Cricetulus griseus Lgals1 – Galectin

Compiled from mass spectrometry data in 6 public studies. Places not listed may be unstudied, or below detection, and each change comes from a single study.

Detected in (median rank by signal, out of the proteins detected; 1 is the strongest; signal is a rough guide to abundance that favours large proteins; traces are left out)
  CHO-K1GS cells: rank 51 of 4700 (1 study)
  V79 cells: rank 120 of 2200 (1 study)
  CHO-K1 cells: rank 180 of 3700 (4 studies, 4 to 330)

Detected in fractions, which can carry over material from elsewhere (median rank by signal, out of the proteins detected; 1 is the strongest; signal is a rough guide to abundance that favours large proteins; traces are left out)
  CHO cells, culture medium: rank 24 of 1400 (1 study)
  CHO-K1 cells, microvesicles: rank 34 of 300 (1 study)
  CHO-K1 cells, extracellular vesicles: rank 64 of 280 (1 study)

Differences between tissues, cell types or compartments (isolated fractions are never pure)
  small extracellular vesicles vs microvesicles, logarithmic phase, in Cricetulus griseus CHO-K1 cells: 2.7× lower (n=2)